== Chlorocebus sabaeus PDIA4, Protein disulfide-isomerase A4 ==

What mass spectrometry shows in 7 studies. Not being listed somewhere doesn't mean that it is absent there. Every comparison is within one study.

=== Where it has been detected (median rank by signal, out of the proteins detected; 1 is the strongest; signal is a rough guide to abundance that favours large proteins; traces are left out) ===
Vero E6 cells [no. 12 of 5100 (2 studies, 6 to 17)]
Vero E6 cells (Chlorocebus sabaeus with Severe acute respiratory syndrome coronavirus 2) [no. 26 of 2900 (6 studies, 8 to 39)]
COS-7 cells [no. 340 of 7900 (1 study)]